# Filamin A (FLNA), Felis catus

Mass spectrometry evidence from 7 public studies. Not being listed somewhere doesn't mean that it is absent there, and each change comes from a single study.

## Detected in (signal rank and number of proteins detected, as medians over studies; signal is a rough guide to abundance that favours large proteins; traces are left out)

renal medulla	#6 of 2400 (1 study)
renal cortex	#10 of 2600 (1 study)
skeletal muscle	#330 of 2100 (1 study)
blood serum	#350 of 1600 (1 study)
heart	#250 of 530 (1 study)
oocytes	#780 of 3200 (1 study)
brain	#510 of 1300 (1 study)
connective tissue	#600 of 1800 (1 study)

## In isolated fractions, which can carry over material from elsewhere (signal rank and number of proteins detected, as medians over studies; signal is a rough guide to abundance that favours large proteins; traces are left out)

kidney, amyloid fibril extract	#100 of 390 (1 study)